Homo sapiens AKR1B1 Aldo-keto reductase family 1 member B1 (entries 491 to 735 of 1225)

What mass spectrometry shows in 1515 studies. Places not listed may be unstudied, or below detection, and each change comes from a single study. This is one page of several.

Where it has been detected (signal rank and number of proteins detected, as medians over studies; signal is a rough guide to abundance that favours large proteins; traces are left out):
B cells | rank 500 of 2900 (3 studies, 240 to 550)
GSC456 glioblastoma stem cells | rank 780 of 7000 (1 study)
iris | rank 490 of 2800 (1 study)
SK-MEL-239 cells | rank 640 of 4700 (1 study)
colon | rank 620 of 4400 (7 studies, 420 to 930)
iPSC-derived neural stem cells (Homo sapiens with Zika virus) | rank 360 of 1500 (1 study)
gastric tumor tissue immune cells | rank 380 of 1600 (1 study)
fibroblasts (Homo sapiens with Human betaherpesvirus 5) | rank 780 of 6900 (1 study)
iPSC-derived cardiomyocyte differentiation culture | rank 620 of 4400 (1 study)
iPSC-derived cardioids | rank 640 of 4600 (1 study)
internal thoracic artery endothelial cells | rank 520 of 3000 (1 study)
CD34+ bone marrow cells | rank 610 of 4100 (1 study)
vestibular schwannoma | rank 220 of 530 (1 study)
aortic smooth muscle cells | rank 690 of 5300 (1 study)
Hs 578T cells | rank 720 of 5600 (2 studies, 660 to 780)
induced regulatory T cells | rank 570 of 3500 (1 study)
BT-549 cells | rank 740 of 5900 (4 studies, 640 to 1000)
MRC-5 cells (Homo sapiens with Simian adenovirus Y25 with Severe acute respiratory syndrome coronavirus 2) | rank 740 of 5900 (1 study)
cardiac microtissue | rank 560 of 3300 (1 study)
HFFF2 cells | rank 800 of 6700 (1 study)
monocyte-derived macrophages | rank 610 of 3900 (10 studies, middle half 410 to 700)
OCI-Ly1 cells | rank 870 of 7900 (1 study)
SD-1 cells | rank 750 of 5700 (1 study)
skull | rank 640 of 4200 (2 studies, 520 to 770)
gastric cancer cell lines | rank 860 of 7500 (1 study)
upper respiratory tract swabs (Homo sapiens with Severe acute respiratory syndrome coronavirus 2) | rank 350 of 1200 (1 study)
breast cell lines | rank 480 of 2300 (1 study)
vertebra | rank 760 of 5700 (1 study)
motor cortex | rank 560 of 3000 (1 study)
BPH1 cells | rank 400 of 1600 (1 study)
143B cells | rank 680 of 4500 (1 study)
Burkitt lymphoma tumor | rank 710 of 4900 (1 study)
DKFZ-BT40 cells | rank 770 of 5600 (1 study)
tumor | rank 820 of 6200 (1 study)
MelJuSo cells | rank 740 of 5000 (2 studies, 600 to 890)
head and neck squamous cell carcinoma tumor | rank 1000 of 9200 (1 study)
SU.86.86 cells | rank 930 of 7900 (1 study)
alveolar type 2 epithelial cells | rank 530 of 2600 (1 study)
thyroid | rank 460 of 1900 (2 studies, 360 to 560)
decidua | rank 460 of 1900 (1 study)
iPSC-derived endothelial cells | rank 870 of 6700 (1 study)
OCI-AML3 cells | rank 700 of 4300 (3 studies, 490 to 800)
umbilical vein endothelial cells | rank 680 of 4100 (6 studies, 180 to 900)
Expi293F cells | rank 620 of 3400 (1 study)
pancreatic tumor stroma | rank 470 of 1900 (1 study)
THP-1 macrophages | rank 750 of 4800 (10 studies, middle half 590 to 870)
triple-negative breast cancer cells | rank 520 of 2300 (1 study)
glomeruli | rank 680 of 4000 (2 studies, 510 to 860)
femoral artery | rank 660 of 3600 (1 study)
CD8+ CAR-T cells | rank 870 of 6400 (1 study)
pancreas | rank 650 of 3600 (6 studies, 500 to 1300)
PL-21 cells | rank 830 of 5700 (1 study)
kidney cortex | rank 750 of 4600 (2 studies, 560 to 930)
iPSC-derived astrocytes | rank 900 of 6800 (4 studies, 320 to 1300)
exocrine pancreas | rank 840 of 5800 (2 studies, 490 to 1200)
NCI-H23 cells | rank 810 of 5400 (2 studies, 430 to 1200)
HEL92.1.7 cells | rank 840 of 5800 (1 study)
exocrine pancreas parenchyma | rank 550 of 2500 (1 study)
hepatocyte-like cells | rank 630 of 3300 (1 study)
iPSC-derived astrocytes (Homo sapiens with JC polyomavirus) | rank 960 of 7600 (1 study)
mature scar | rank 420 of 1400 (1 study)
tumor-associated macrophages | rank 760 of 4700 (2 studies, 340 to 1200)
prostate | rank 560 of 2500 (3 studies, 43 to 770)
dentate gyrus | rank 780 of 4900 (1 study)
luminal progenitor cells | rank 860 of 5800 (1 study)
RD cells (Homo sapiens with Enterovirus A71) | rank 570 of 2600 (1 study)
SK-MEL-28 cells | rank 940 of 7000 (2 studies, 810 to 1100)
kidney tubulointerstitium | rank 930 of 6800 (1 study)
NT2 cells | rank 880 of 6100 (2 studies, 700 to 1100)
tonsil | rank 800 of 5000 (1 study)
WM-266-4 cells | rank 560 of 2500 (1 study)
Ewing sarcoma cells | rank 970 of 7300 (1 study)
MV4-11 cells | rank 900 of 6300 (6 studies, 790 to 1100)
skin-derived mast cells | rank 730 of 4100 (1 study)
embryonic stem cells | rank 960 of 7100 (6 studies, 320 to 3900)
EOL-1 cells | rank 880 of 5900 (1 study)
THP-1 cells | rank 850 of 5500 (14 studies, middle half 660 to 1000)
HPAF-II cells | rank 600 of 2700 (3 studies, 450 to 1100)
infrarenal aorta | rank 560 of 2300 (1 study)
striatum | rank 340 of 840 (1 study)
HaCaT cells (Homo sapiens with Human alphaherpesvirus 1) | rank 880 of 5800 (1 study)
pancreatic stroma | rank 520 of 2000 (1 study)
EGI-1 cells | rank 880 of 5800 (1 study)
HT-1080 cells | rank 820 of 5000 (5 studies, 200 to 2100)
cerebellar white matter | rank 350 of 890 (1 study)
platelets | rank 690 of 3500 (5 studies, 520 to 1400)
dorsal subventricular zone | rank 330 of 770 (1 study)
Ishikawa cells | rank 870 of 5400 (2 studies, 810 to 930)
retinal pigment epithelium | rank 1000 of 7100 (1 study)
pancreatic cancer cell lines | rank 700 of 3500 (1 study)
keratinocytes | rank 750 of 4000 (5 studies, 430 to 1000)
visceral adipose tissue | rank 570 of 2300 (3 studies, 250 to 640)
THP-1 macrophages (Homo sapiens with Vaccinia virus) | rank 1000 of 7200 (1 study)
chorionic villi | rank 410 of 1100 (2 studies, 180 to 630)
bone marrow mesenchymal stem cells | rank 760 of 4000 (3 studies, 400 to 1000)
astrocytes (Homo sapiens with Severe acute respiratory syndrome coronavirus 2) | rank 900 of 5600 (1 study)
T2 cells | rank 830 of 4700 (1 study)
MDA-MB-435 cells | rank 550 of 2000 (1 study)
macrophages | rank 730 of 3600 (2 studies, 330 to 1100)
monocytes | rank 660 of 2900 (4 studies, 400 to 1200)
subplate | rank 350 of 830 (1 study)
Panc-1 cells | rank 940 of 5900 (7 studies, 630 to 1500)
SIG-M5 cells | rank 950 of 5800 (1 study)
OKF6/TERT1 cells | rank 800 of 4100 (1 study)
451Lu cells | rank 790 of 4000 (1 study)
mitral valve | rank 680 of 3000 (1 study)
vertebral bone marrow | rank 350 of 760 (1 study)
OMM2.5 cells | rank 730 of 3400 (1 study)
colon submucosa/wall | rank 690 of 3000 (1 study)
astrocytes (Homo sapiens with Human immunodeficiency virus 1 with Severe acute respiratory syndrome coronavirus 2) | rank 940 of 5600 (1 study)
tubulointerstitium | rank 450 of 1300 (1 study)
ES-2 cells | rank 880 of 4800 (1 study)
A431/CCKBR cells | rank 750 of 3500 (1 study)
subcutaneous adipose tissue | rank 710 of 3100 (4 studies, 280 to 2300)
spinal cord | rank 370 of 820 (1 study)
SK-HEP-1 cells | rank 780 of 3600 (1 study)
pancreatic ductal adenocarcinoma cells | rank 490 of 1400 (1 study)
SQ20B cells | rank 740 of 3200 (1 study)
occipital artery | rank 840 of 4200 (1 study)
HEL cells | rank 960 of 5500 (1 study)
KG-1a cells | rank 1000 of 6000 (1 study)
temporal artery | rank 850 of 4200 (1 study)
fibroblastic foci | rank 580 of 2000 (2 studies, 570 to 600)
QBI-293 cells | rank 1100 of 7000 (1 study)
ascending colon | rank 630 of 2300 (1 study)
MDA-MB-415 cells | rank 850 of 4000 (1 study)
urinary bladder | rank 740 of 3100 (2 studies, 450 to 1000)
skeletal muscle interstitial fluid | rank 260 of 380 (1 study)
HaCaT cells | rank 760 of 3200 (8 studies, middle half 570 to 930)
SKM-1 cells | rank 1000 of 6000 (1 study)
HFFF-TERT fibroblasts (Homo sapiens with Human betaherpesvirus 5) | rank 1100 of 7000 (2 studies, 560 to 1700)
CD4+ CAR-T cells | rank 960 of 5100 (1 study)
MKN cells | rank 640 of 2200 (1 study)
bone marrow mesenchymal stromal cells | rank 940 of 4800 (2 studies, 620 to 1300)
Huh7 cells (Homo sapiens with Severe acute respiratory syndrome coronavirus 2) | rank 1000 of 5900 (2 studies, 620 to 1500)
C3A cells | rank 800 of 3400 (1 study)
breast | rank 700 of 2600 (5 studies, 600 to 1000)
epidermis | rank 650 of 2200 (2 studies, 290 to 1000)
cartilage | rank 340 of 620 (1 study)
H292 cells | rank 560 of 1700 (1 study)
myotubes | rank 690 of 2500 (3 studies, 240 to 750)
Kasumi-1 cells | rank 930 of 4500 (3 studies, 540 to 1400)
skin | rank 810 of 3400 (11 studies, middle half 540 to 1000)
colorectal tumor | rank 880 of 4000 (5 studies, 500 to 4100)
iPSC-derived midbrain progenitor cells | rank 1100 of 6700 (1 study)
jejunal mucosa | rank 1100 of 6400 (1 study)
AML blasts | rank 1100 of 5800 (2 studies, 940 to 1200)
PL45 cells | rank 700 of 2500 (1 study)
pleura | rank 1100 of 5500 (1 study)
lymphoblastoid cells | rank 850 of 3600 (2 studies, 580 to 1100)
epithelium overlying fibroblastic foci | rank 710 of 2500 (1 study)
nasal mucosa | rank 700 of 2400 (2 studies, 540 to 860)
rectal cancer | rank 900 of 4000 (1 study)
Mono-Mac-6 cells | rank 1100 of 6000 (1 study)
KM12C cells | rank 1200 of 6800 (1 study)
LS174T cells | rank 990 of 4700 (2 studies, 790 to 1200)
D283 Med cells | rank 1400 of 9600 (1 study)
vitreous humor | rank 340 of 540 (1 study)
enteroids | rank 1200 of 6300 (1 study)
RH36 cells | rank 950 of 4300 (1 study)
dermal lymphatic endothelial cells | rank 990 of 4600 (1 study)
adipocytes | rank 890 of 3700 (2 studies, 260 to 1500)
lung alveoli | rank 600 of 1700 (1 study)
THP-1 cells (Homo sapiens with Semliki Forest virus) | rank 1000 of 4900 (1 study)
bone marrow leukemic blasts | rank 690 of 2200 (1 study)
glioblastoma primary cells | rank 830 of 3200 (1 study)
gastric tumor stroma | rank 580 of 1500 (1 study)
distal colon | rank 580 of 1600 (1 study)
bile | rank 670 of 2000 (2 studies, 640 to 690)
SUIT-2 cells | rank 720 of 2300 (2 studies, 640 to 790)
OVCAR-3 cells | rank 1400 of 8700 (2 studies, 1000 to 1800)
glomerulus | rank 810 of 2900 (2 studies, 580 to 1000)
HMEC-1 cells | rank 870 of 3300 (1 study)
NIH:OVCAR-3 cells | rank 1100 of 4900 (1 study)
adipose-derived stem cells | rank 850 of 3100 (1 study)
KBM-7 cells | rank 1300 of 7500 (1 study)
HPDE cells | rank 780 of 2500 (1 study)
HLE-B3 cells | rank 1000 of 4600 (1 study)
kidney tubules | rank 1100 of 5000 (1 study)
MM6 cells | rank 1200 of 5900 (1 study)
ReN-derived astrocytes | rank 750 of 2300 (1 study)
proximal colon | rank 610 of 1600 (1 study)
oral squamous cell carcinoma tissue | rank 640 of 1700 (1 study)
blood | rank 410 of 710 (1 study)
Huh7 cells | rank 1300 of 6900 (11 studies, middle half 850 to 1600)
bone marrow plasma cells | rank 1100 of 4900 (2 studies, 1000 to 1200)
C-28/I2 cells | rank 960 of 3800 (1 study)
honeycomb cyst airway | rank 930 of 3500 (1 study)
ML-2 cells | rank 1200 of 5800 (1 study)
1BR3-hTERT cells | rank 1400 of 7400 (1 study)
pancreatic cancer cells | rank 1300 of 6300 (3 studies, 380 to 1500)
testis | rank 990 of 3900 (2 studies, 870 to 1100)
LM2 cells | rank 1400 of 7400 (1 study)
stem cell-derived islets | rank 1100 of 4700 (1 study)
SNU-423 cells | rank 1300 of 6600 (1 study)
activated CD4+ T cells | rank 950 of 3400 (1 study)
KMS-34 cells | rank 1100 of 4700 (1 study)
urine | rank 680 of 1700 (8 studies, middle half 540 to 740)
MEG-01 cells | rank 1400 of 7300 (2 studies, 810 to 2000)
AMO-1 cells | rank 1000 of 3900 (2 studies, 460 to 1600)
A673 cells | rank 1300 of 5900 (2 studies, 1200 to 1300)
esophagus | rank 1100 of 4600 (4 studies, 140 to 1300)
jejunal enteroids | rank 1400 of 6700 (1 study)
HFE cells | rank 680 of 1700 (1 study)
SupT1 cells | rank 810 of 2300 (1 study)
tear fluid | rank 920 of 3000 (5 studies, 740 to 1400)
Caco-2 cells (Homo sapiens with Severe acute respiratory syndrome coronavirus 2) | rank 1200 of 5100 (4 studies, 840 to 1700)
spleen | rank 970 of 3200 (1 study)
NB4 cells | rank 1200 of 4900 (2 studies, 780 to 1600)
nasal secretions | rank 640 of 1400 (1 study)
bone marrow stromal stem cells | rank 1000 of 3700 (1 study)
SW620 cells | rank 1200 of 5000 (6 studies, 780 to 1700)
RT-112 cells | rank 870 of 2600 (2 studies, 450 to 1300)
bone marrow | rank 1100 of 3800 (2 studies, 480 to 1700)
terminal ileum | rank 670 of 1500 (1 study)
colon cancer cells | rank 1400 of 6100 (1 study)
embryoid bodies | rank 1500 of 7200 (1 study)
pancreatic tumor epithelium | rank 970 of 3200 (1 study)
peripheral blood leukemia cells | rank 1300 of 5600 (3 studies, 960 to 1600)
kidney organoids | rank 1100 of 3800 (2 studies, 850 to 1300)
coronary artery | rank 520 of 880 (1 study)
MOLM-13 cells | rank 1400 of 5800 (3 studies, 560 to 1500)
C-33 A cells | rank 660 of 1400 (1 study)
follicular fluid | rank 560 of 980 (1 study)
Flp-In T-REx 293 cells | rank 1600 of 8300 (1 study)
Caco-2 cells | rank 1300 of 4900 (6 studies, 600 to 1700)
colorectal cancer organoids | rank 1400 of 6300 (2 studies, 1400 to 1500)
intracellular in epithelial cells (Pseudomonas aeruginosa with Homo sapiens) | rank 1200 of 4200 (1 study)
PANC-1 and stellate cell co-culture | rank 860 of 2200 (1 study)
skeletal muscle organoids | rank 560 of 920 (1 study)
intestinal epithelial cell monolayers | rank 1400 of 5500 (1 study)
BT-474 cells | rank 1500 of 6100 (3 studies, 330 to 2800)
breast tumor | rank 1100 of 3200 (7 studies, 530 to 1900)
red blood cells | rank 580 of 930 (1 study)
NCI-H292 cells | rank 860 of 2000 (1 study)
SNU-475 cells | rank 620 of 1000 (1 study)
melanoma tumor | rank 1000 of 2700 (1 study)
amniotic fluid cells | rank 810 of 1800 (3 studies, 170 to 1000)
colon goblet cells | rank 1600 of 6800 (1 study)
amnion | rank 890 of 2100 (1 study)
small airway | rank 1000 of 2600 (1 study)
3D intestinal model (Homo sapiens with Entamoeba histolytica) | rank 680 of 1200 (1 study)
ileum | rank 1200 of 3500 (1 study)
K029A cells | rank 1600 of 6600 (1 study)
diffuse intrinsic pontine glioma cells | rank 1000 of 2600 (1 study)